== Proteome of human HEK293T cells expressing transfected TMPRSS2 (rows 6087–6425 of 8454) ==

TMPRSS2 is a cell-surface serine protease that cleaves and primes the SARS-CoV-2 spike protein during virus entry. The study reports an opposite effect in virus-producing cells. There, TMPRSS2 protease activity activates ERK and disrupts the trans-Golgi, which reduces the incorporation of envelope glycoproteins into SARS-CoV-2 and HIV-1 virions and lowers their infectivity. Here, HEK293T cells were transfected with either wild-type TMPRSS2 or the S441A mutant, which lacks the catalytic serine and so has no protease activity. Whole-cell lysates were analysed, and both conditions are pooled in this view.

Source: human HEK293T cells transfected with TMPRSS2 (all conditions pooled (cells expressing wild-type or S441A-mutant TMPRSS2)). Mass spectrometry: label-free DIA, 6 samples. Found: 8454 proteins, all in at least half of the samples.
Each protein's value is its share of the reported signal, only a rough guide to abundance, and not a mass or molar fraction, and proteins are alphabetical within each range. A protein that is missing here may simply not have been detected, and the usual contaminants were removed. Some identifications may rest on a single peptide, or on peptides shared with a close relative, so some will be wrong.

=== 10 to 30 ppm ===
Gene name	Name
ATP7A	Copper-transporting ATPase 1
BLTP3B	Bridge-like lipid transfer protein family member 3B
BRF2	Transcription factor IIIB 50 kDa subunit
C1GALT1C1	C1GALT1-specific chaperone 1
CCDC90B	Coiled-coil domain-containing protein 90B, mitochondrial
CIBAR1	CBY1-interacting BAR domain-containing protein 1
COX5A	Cytochrome c oxidase subunit 5A, mitochondrial
DFFB	DNA fragmentation factor subunit beta
EAPP	E2F-associated phosphoprotein
EHD3	EH domain-containing protein 3
EMC8	ER membrane protein complex subunit 8
ERN1	Serine/threonine-protein kinase/endoribonuclease IRE1
FNBP1L	Formin-binding protein 1-like
FOXJ2	Forkhead box protein J2
GDPD1	Lysophospholipase D GDPD1
GOLIM4	Golgi integral membrane protein 4
GPBP1	Vasculin
GSPT2	Eukaryotic peptide chain release factor GTP-binding subunit ERF3B
GUCY1B1	Guanylate cyclase soluble subunit beta-1
HDAC8	Histone deacetylase 8
HMGCS2	Hydroxymethylglutaryl-CoA synthase, mitochondrial
HPCAL4	Hippocalcin-like protein 4
LIMK2	LIM domain kinase 2
MBOAT2	Membrane-bound glycerophospholipid O-acyltransferase 2
MED8	Mediator of RNA polymerase II transcription subunit 8
METAP1	Methionine aminopeptidase 1
MOSPD1	Motile sperm domain-containing protein 1
MTMR12	Myotubularin-related protein 12
NAGA	Alpha-N-acetylgalactosaminidase
NCBP2AS2	Protein NCBP2AS2
NUCKS1	Nuclear ubiquitous casein and cyclin-dependent kinase substrate 1
PKD2	Polycystin-2
PKLR	Pyruvate kinase PKLR
PPM1L	Protein phosphatase 1L
PPP3CB	Serine/threonine-protein phosphatase 2B catalytic subunit beta isoform
PRDM10	PR domain zinc finger protein 10
RBM24/RBM38	RNA-binding protein 24
RIPK4	Receptor-interacting serine/threonine-protein kinase 4
RITA1	RBPJ-interacting and tubulin-associated protein 1
SEC62	Translocation protein SEC62
SGSH	N-sulphoglucosamine sulphohydrolase
SLC25A30	Kidney mitochondrial carrier protein 1
SLC25A32	Solute carrier family 25 member 32
SLC26A6	Solute carrier family 26 member 6
SLC2A1	Solute carrier family 2, facilitated glucose transporter member 1
SNRK	SNF-related serine/threonine-protein kinase
SNX7	Sorting nexin-7
TADA2A	Transcriptional adapter 2-alpha
TEAD1	Transcriptional enhancer factor TEF-1
TMEM38B	Trimeric intracellular cation channel type B
TOP1MT	DNA topoisomerase I, mitochondrial
YBX3	Y-box-binding protein 3
ZHX2	Zinc fingers and homeoboxes protein 2
ZNF316	Zinc finger protein 316
ZNF446	Zinc finger protein 446
ZSWIM8	Zinc finger SWIM domain-containing protein 8

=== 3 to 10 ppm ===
Symbol	Name
AAMDC	Mth938 domain-containing protein
ACSM3	Acyl-coenzyme A synthetase ACSM3, mitochondrial
ADAM15	Disintegrin and metalloproteinase domain-containing protein 15
AEBP1	Adipocyte enhancer-binding protein 1
AKAP10	A-kinase anchor protein 10, mitochondrial
AKIRIN2	Akirin-2
ANKRD50	Ankyrin repeat domain-containing protein 50
ANKRD52	Serine/threonine-protein phosphatase 6 regulatory ankyrin repeat subunit C
ANKRD54	Ankyrin repeat domain-containing protein 54
AP5Z1	AP-5 complex subunit zeta-1
ARID5B	AT-rich interactive domain-containing protein 5B
ARL15	ADP-ribosylation factor-like protein 15
ARMC5	Armadillo repeat-containing protein 5
ATP13A3	Polyamine-transporting ATPase 13A3
ATP5PD	ATP synthase peripheral stalk subunit d, mitochondrial
ATP8B2	Phospholipid-transporting ATPase ID
ATRN	Attractin
ATXN7L2	Ataxin-7-like protein 2
AUNIP	Aurora kinase A- and ninein-interacting protein
AZI2	5-azacytidine-induced protein 2
B3GALT6	Beta-1,3-galactosyltransferase 6
B4GALT1	Beta-1,4-galactosyltransferase 1
BCL2L11	Bcl-2-like protein 11
BCL2L12	Bcl-2-like protein 12
BLZF1	Golgin-45
BRMS1	Breast cancer metastasis-suppressor 1
BTBD9	BTB/POZ domain-containing protein 9
C19orf47	Uncharacterized protein C19orf47
C1GALT1	Glycoprotein-N-acetylgalactosamine 3-beta-galactosyltransferase 1
C2orf69	Mitochondrial protein C2orf69
C3orf38	Uncharacterized protein C3orf38
CAPN5	Calpain-5
CCDC126	Coiled-coil domain-containing protein 126
CCDC32	Coiled-coil domain-containing protein 32
CCDC82	Coiled-coil domain-containing protein 82
CDK17	Cyclin-dependent kinase 17
CEP128	Centrosomal protein of 128 kDa
CEP170B	Centrosomal protein of 170 kDa protein B
CEP57	Centrosomal protein of 57 kDa
CEP76	Centrosomal protein of 76 kDa
CES3	Carboxylesterase 3
CFAP95	Cilia- and flagella-associated protein 95
CHD9	Chromodomain-helicase-DNA-binding protein 9
CHFR	E3 ubiquitin-protein ligase CHFR
CINP	Cyclin-dependent kinase 2-interacting protein
CMTR2	Cap-specific mRNA (nucleoside-2'-O-)-methyltransferase 2
COL5A3	Collagen alpha-3(V) chain
COX6A1	Cytochrome c oxidase subunit 6A1, mitochondrial
CRMP1	Dihydropyrimidinase-related protein 1
CRYBG3	Very large A-kinase anchor protein
CTNNAL1	Alpha-catulin
CTU2	Cytoplasmic tRNA 2-thiolation protein 2
DAB2IP	Disabled homolog 2-interacting protein
DCAF5	DDB1- and CUL4-associated factor 5
DCLRE1B	5' exonuclease Apollo
DDHD1	Phospholipase DDHD1
DEAF1	Deformed epidermal autoregulatory factor 1 homolog
DEF6	Differentially expressed in FDCP 6 homolog
DGKH	Diacylglycerol kinase eta
DLG5	Disks large homolog 5
DLGAP4	Disks large-associated protein 4
DMTN	Dematin
DNAJC12	DnaJ homolog subfamily C member 12
DNM3	Dynamin-3
DOCK8	Dedicator of cytokinesis protein 8
DTL	Denticleless protein homolog
EFCAB7	EF-hand calcium-binding domain-containing protein 7
ENDOD1	Endonuclease domain-containing 1 protein
ENSEMBL:ENSBTAP00000018229	
ENSEMBL:ENSBTAP00000032840	
ENSEMBL:ENSBTAP00000037665	
EPB41L1	Band 4.1-like protein 1
EPHX4	Epoxide hydrolase 4
ETV3	ETS translocation variant 3
EYA4	Protein phosphatase EYA4
FAM114A1	Protein NOXP20
FAM13A	Protein FAM13A
FAM171A2	Protein FAM171A2
FAM241A	Uncharacterized protein FAM241A
FAM53C	Protein FAM53C
FBXO9	F-box only protein 9
FBXW4	F-box/WD repeat-containing protein 4
FGFR3	Fibroblast growth factor receptor 3
FOXG1	Forkhead box protein G1
FOXM1	Forkhead box protein M1
FOXP4	Forkhead box protein P4
FREM2	FRAS1-related extracellular matrix protein 2
FUNDC1	FUN14 domain-containing protein 1
GABARAP	Gamma-aminobutyric acid receptor-associated protein
GAREM1	GRB2-associated and regulator of MAPK protein 1
GAS1	Growth arrest-specific protein 1
GCC1	GRIP and coiled-coil domain-containing protein 1
GEMIN8	Gem-associated protein 8
GNB5	Guanine nucleotide-binding protein subunit beta-5
GTF2H5	General transcription factor IIH subunit 5
HID1	Protein HID1
HOXD13	Homeobox protein Hox-D13
HTATIP2	Protein HTATIP2
ICAM5	Intercellular adhesion molecule 5
ICE1	Little elongation complex subunit 1
ICOSLG	ICOS ligand
IFT46	Intraflagellar transport protein 46 homolog
IFTAP	Intraflagellar transport-associated protein
IKBKG	NF-kappa-B essential modulator
INPP5B	Type II inositol 1,4,5-trisphosphate 5-phosphatase
IQSEC2	IQ motif and SEC7 domain-containing protein 2
ISCU	Iron-sulfur cluster assembly enzyme ISCU
ITGA5	Integrin alpha-5
ITGA6	Integrin alpha-6
ITM2B	Integral membrane protein 2B
ITPRIP	Inositol 1,4,5-trisphosphate receptor-interacting protein
JMJD1C	Probable JmjC domain-containing histone demethylation protein 2C
JMY	Junction-mediating and -regulatory protein
KAT6B	Histone acetyltransferase KAT6B
KATNBL1	KATNB1-like protein 1
KBTBD4	Kelch repeat and BTB domain-containing protein 4
KCMF1	E3 ubiquitin-protein ligase KCMF1
KCTD1	BTB/POZ domain-containing protein KCTD1
KCTD15	BTB/POZ domain-containing protein KCTD15
KDM6B	Lysine-specific demethylase 6B
KDSR	3-ketodihydrosphingosine reductase
KIAA1549	UPF0606 protein KIAA1549
KLHL12	Kelch-like protein 12
KLHL15	Kelch-like protein 15
KRIT1	Krev interaction trapped protein 1
LGALS3	Galectin-3
LIN52	Protein lin-52 homolog
LMBR1	Limb region 1 protein homolog
LMBRD2	G-protein coupled receptor-associated protein LMBRD2
LRATD2	Protein LRATD2
LRIF1	Ligand-dependent nuclear receptor-interacting factor 1
LRIG2	Leucine-rich repeats and immunoglobulin-like domains protein 2
LRP6	Low-density lipoprotein receptor-related protein 6
LSM4	U6 snRNA-associated Sm-like protein LSm4
LTO1	Protein LTO1 homolog
LYRM9	LYR motif-containing protein 9
LZTR1	Leucine-zipper-like transcriptional regulator 1
MAFB	Transcription factor MafB
MAP3K1	Mitogen-activated protein kinase kinase kinase 1
MAP3K21	Mitogen-activated protein kinase kinase kinase 21
MBD4	Methyl-CpG-binding domain protein 4
MCL1	Induced myeloid leukemia cell differentiation protein Mcl-1
MCPH1	Microcephalin
MCRS1	Microspherule protein 1
MED13	Mediator of RNA polymerase II transcription subunit 13
MED29	Mediator of RNA polymerase II transcription subunit 29
MED7	Mediator of RNA polymerase II transcription subunit 7
MEF2A	Myocyte-specific enhancer factor 2A
MEX3A	RNA-binding protein MEX3A
MIGA1	Mitoguardin 1
MND1	Meiotic nuclear division protein 1 homolog
MPHOSPH6	M-phase phosphoprotein 6
MSANTD4	Myb/SANT-like DNA-binding domain-containing protein 4
MYC	Myc proto-oncogene protein
MYO19	Unconventional myosin-XIX
MYO9A	Unconventional myosin-IXa
NBR1	Next to BRCA1 gene 1 protein
NCOA3	Nuclear receptor coactivator 3
NCS1	Neuronal calcium sensor 1
NDST1	Bifunctional heparan sulfate N-deacetylase/N-sulfotransferase 1
NDUFA8	NADH dehydrogenase [ubiquinone] 1 alpha subcomplex subunit 8
NDUFAF6	NADH dehydrogenase (ubiquinone) complex I, assembly factor 6
NEK4	Serine/threonine-protein kinase Nek4
NOMO2	BOS complex subunit NOMO2
NOS1AP	Carboxyl-terminal PDZ ligand of neuronal nitric oxide synthase protein
NPAT	Protein NPAT
NR2C1	Nuclear receptor subfamily 2 group C member 1
ODR4	Protein odr-4 homolog
PAX6	Paired box protein Pax-6
PCDH7	Protocadherin-7
PCDH9	Protocadherin-9
PCIF1	mRNA (2'-O-methyladenosine-N(6)-)-methyltransferase
PDLIM4	PDZ and LIM domain protein 4
PDP2	[Pyruvate dehydrogenase [acetyl-transferring]]-phosphatase 2, mitochondrial
PEX10	Peroxisome biogenesis factor 10
PEX11B	Peroxisomal membrane protein 11B
PGRMC1	Membrane-associated progesterone receptor component 1
PHF12	PHD finger protein 12
PHOSPHO1	Phosphoethanolamine/phosphocholine phosphatase
PI4K2B	Phosphatidylinositol 4-kinase type 2-beta
PICK1	PRKCA-binding protein
PIP4P1	Type 1 phosphatidylinositol 4,5-bisphosphate 4-phosphatase
PITPNM1	Membrane-associated phosphatidylinositol transfer protein 1
PKN3	Serine/threonine-protein kinase N3
PLAGL2	Zinc finger protein PLAGL2
PLCB1	1-phosphatidylinositol 4,5-bisphosphate phosphodiesterase beta-1
PLEKHA7	Pleckstrin homology domain-containing family A member 7
PLEKHA8	Pleckstrin homology domain-containing family A member 8
PMVK	Phosphomevalonate kinase
PNMA1	Paraneoplastic antigen Ma1
PNPLA2	Patatin-like phospholipase domain-containing protein 2
POGLUT2	Protein O-glucosyltransferase 2
POLI	DNA polymerase iota
PPP1R18	Phostensin
PPP2R3A	Serine/threonine-protein phosphatase 2A regulatory subunit B'' subunit alpha
PSEN1	Presenilin-1
PSEN2	Presenilin-2
PTPN14	Tyrosine-protein phosphatase non-receptor type 14
PTPRQ	Phosphatidylinositol phosphatase PTPRQ
RAB29	Ras-related protein Rab-7L1
RAB39A	Ras-related protein Rab-39A
RAB3IL1	Guanine nucleotide exchange factor for Rab-3A
RABL2A/RABL2B	Rab-like protein 2A
RAD1	Cell cycle checkpoint protein RAD1
RALA	Ras-related protein Ral-A
RAPGEF2	Rap guanine nucleotide exchange factor 2
RBIS	Ribosomal biogenesis factor
RCHY1	RING finger and CHY zinc finger domain-containing protein 1
RECQL4	ATP-dependent DNA helicase Q4
RFK	Riboflavin kinase
RFX3	Transcription factor RFX3
RGPD5	RANBP2-like and GRIP domain-containing protein 5/6
RNASEH1	Ribonuclease H1
RNF34	E3 ubiquitin-protein ligase RNF34
ROBO1	Roundabout homolog 1
RPS26	Small ribosomal subunit protein eS26
RTN2	Reticulon-2
RTN4IP1	NAD(P)H oxidoreductase RTN4IP1, mitochondrial
SCAND3	SCAN domain-containing protein 3
SDC4	Syndecan-4
SEC61A2	Protein transport protein Sec61 subunit alpha isoform 2
SENP5	Sentrin-specific protease 5
SENP7	Sentrin-specific protease 7
SERPINE2	Glia-derived nexin
SETD4	SET domain-containing protein 4
SIK3	Serine/threonine-protein kinase SIK3
SLC25A33	Solute carrier family 25 member 33
SLC25A51	Mitochondrial nicotinamide adenine dinucleotide transporter SLC25A51
SLC35B1	Solute carrier family 35 member B1
SLC38A7	Sodium-coupled neutral amino acid transporter 7
SLC7A2	Cationic amino acid transporter 2
SLC9A6	Sodium/hydrogen exchanger 6
SMAD4	Mothers against decapentaplegic homolog 4
SMARCD2	SWI/SNF-related matrix-associated actin-dependent regulator of chromatin subfamily D member 2
SRGAP1	SLIT-ROBO Rho GTPase-activating protein 1
SS18L2	SS18-like protein 2
SSX2IP	Afadin- and alpha-actinin-binding protein
STAT6	Signal transducer and activator of transcription 6
STK17B	Serine/threonine-protein kinase 17B
STX2	Syntaxin-2
STXBP5	Syntaxin-binding protein 5
SYK	Tyrosine-protein kinase SYK
SZRD1	SUZ RNA-binding domain-containing
TAF13	Transcription initiation factor TFIID subunit 13
TAF1D	TATA box-binding protein-associated factor RNA polymerase I subunit D
TAF8	Transcription initiation factor TFIID subunit 8
TAP2	Antigen peptide transporter 2
TBC1D1	TBC1 domain family member 1
TBC1D7	TBC1 domain family member 7
TFDP2	Transcription factor Dp-2
TGFBR1	TGF-beta receptor type-1
THEMIS2	Protein THEMIS2
TLCD4	TLC domain-containing protein 4
TLNRD1	Talin rod domain-containing protein 1
TMEM161B	Transmembrane protein 161B
TMEM63A	Mechanosensitive cation channel TMEM63A
TOPORS	E3 ubiquitin-protein ligase Topors
TRIM5	Tripartite motif-containing protein 5
TRMT13	tRNA:m(4)X modification enzyme TRM13 homolog
TSHZ3	Teashirt homolog 3
TTPAL	Alpha-tocopherol transfer protein-like
TUBD1	Tubulin delta chain
TXNDC16	Thioredoxin domain-containing protein 16
TXNDC9	Thioredoxin domain-containing protein 9
UBE2J1	Ubiquitin-conjugating enzyme E2 J1
UBE2R2	Ubiquitin-conjugating enzyme E2 R2
UQCRH	Cytochrome b-c1 complex subunit 6, mitochondrial
UST	Uronyl 2-sulfotransferase
VPS33B	Vacuolar protein sorting-associated protein 33B
WDR55	WD repeat-containing protein 55
WDR83	WD repeat domain-containing protein 83
ZBTB41	Zinc finger and BTB domain-containing protein 41
ZC4H2	Zinc finger C4H2 domain-containing protein
ZCCHC7	Zinc finger CCHC domain-containing protein 7
ZFP64	Zinc finger protein 64
ZFP90	Zinc finger protein 90 homolog
ZNF106	Zinc finger protein 106
ZNF22	Zinc finger protein 22
ZNF430	Zinc finger protein 430
ZNF511	Zinc finger protein 511
ZNF581	Zinc finger protein 581
ZNF622	Cytoplasmic 60S subunit biogenesis factor ZNF622
ZSCAN21	Zinc finger and SCAN domain-containing protein 21